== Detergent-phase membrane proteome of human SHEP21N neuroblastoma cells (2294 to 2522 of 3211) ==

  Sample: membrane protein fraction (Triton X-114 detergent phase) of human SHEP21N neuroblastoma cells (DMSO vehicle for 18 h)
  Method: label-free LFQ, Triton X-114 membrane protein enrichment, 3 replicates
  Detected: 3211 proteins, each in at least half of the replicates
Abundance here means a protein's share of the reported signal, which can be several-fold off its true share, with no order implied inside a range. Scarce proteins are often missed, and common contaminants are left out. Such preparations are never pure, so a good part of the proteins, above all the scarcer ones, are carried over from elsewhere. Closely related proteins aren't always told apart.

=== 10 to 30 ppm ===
  AAGAB
  ABCD4
  ACTR1B
  ADAR
  ADCY3
  ALDH9A1
  ANKHD1
  ANXA11
  ANXA5
  AQR
  ARL6
  ARV1
  ASAH1
  B4GALNT1
  BAG5
  BDH1
  CALM3/CALM2/CALM1
  CAPN2
  CAPZA1
  CASD1
  CCDC134
  CDC42EP2
  CHD4
  CHMP7
  CISD3
  CLN8
  COX10
  CTBP1
  CTDNEP1
  CTNNA1
  DAZAP1
  DBT
  DCAF7
  DDX1
  DECR2
  DESI2
  DMXL2
  DPY19L4
  ECD
  ECSIT
  EFTUD2
  EIF2B1
  EIF2S1
  EIF2S2
  EIF3D
  EIF3K
  ELP1
  ENTR1
  ERH
  FAM210A
  FASTKD1
  FH
  FHIP2B
  FIGNL1
  FMC1/LUC7L2/LUC7L
  FMN2
  FN3KRP
  FUS
  G6PD
  GCAT
  GCFC2
  GDPD3
  GPX4
  GTF2B
  GYS1
  H1-5
  H2AZ2/H2AZ1
  HADH
  HINT3
  HMCES
  HNRNPH2
  HSPE1
  ICAM1
  IGF2R
  INPP5K
  IRF2BP2
  ITGB3
  JAK1
  LAMTOR5
  LANCL2
  LARP4
  LIN7C/LIN7A
  LRRC41
  LYSMD3
  MAGEA12
  MAGEB2
  MAGOHB/MAGOH
  MAN1B1
  MAP1LC3B/MAP1LC3B2/MAP1LC3A
  MAP2K7
  MAP4
  MAPK1
  MDFIC
  MED16
  METTL2B
  MIEF1
  MLLT11
  MMAB
  MMACHC
  MOB3A
  MOSPD1
  MPC1
  MRPL38
  MRPL48
  MRPS23
  MTPAP
  NAA25
  NAT10
  NDFIP2
  NDUFAF6
  NEDD1
  NELFA
  NOL11
  NOM1
  NOSIP
  NUDC
  NUP214
  NUTF2
  OGA
  OMA1
  OTUB1
  P3H2
  P4HB
  PA2G4
  PAFAH1B3
  PAICS
  PCMT1
  PCNX3
  PCYT1A
  PDCD6IP
  PDE10A
  PDP1
  PEDS1
  PEX19
  PIP4P1
  PIP4P2
  PLK1
  POMP
  POMT2
  POU2F1
  PPA1
  PPP1CB
  PRKAR1A
  PTPN9
  PTPRG
  PYGB
  RAB27B
  RAB30
  RAB4B
  RAB5IF
  RAP2A
  RBFOX2
  RCE1
  RELCH
  RHBDD2
  RMDN3
  RNF170
  RNFT1
  RO60
  ROR1
  RPRD2
  RPS21
  RSL1D1
  RSPRY1
  RTRAF
  SDHA
  SEC23B
  SEPTIN7
  SESN2
  SF3A1
  SF3A3
  SF3B1
  SFXN5
  SGTB
  SLC15A4
  SLC23A2
  SLC2A14/SLC2A3
  SLC35C1
  SMG7
  SMIM7
  SNF8
  SNU13
  SNX1
  SPART
  SPR
  SQOR
  SRP14
  SRP9
  STING1
  STK17B
  STUB1
  TANGO6
  TBC1D20
  TCOF1
  TMEM120A
  TMEM161B
  TMEM237
  TMEM263
  TNFRSF10B
  TOMM40L
  TRAPPC1
  TRMT10C
  TRPC4AP
  TSC2
  TSR1
  TST
  TTC4
  TTYH3
  U2AF1/U2AF1L4
  U2AF2
  UBA2
  UBE2N/UBE2NL
  UBL3
  UCHL1
  UGGT1
  UNC5C
  USP14
  VPS37A
  VTA1
  WDR41
  WIPI2
  XAB2
  YIPF2
  YWHAB
  ZDHHC17
  ZDHHC2
  ZDHHC5
  ZDHHC6
  ZZEF1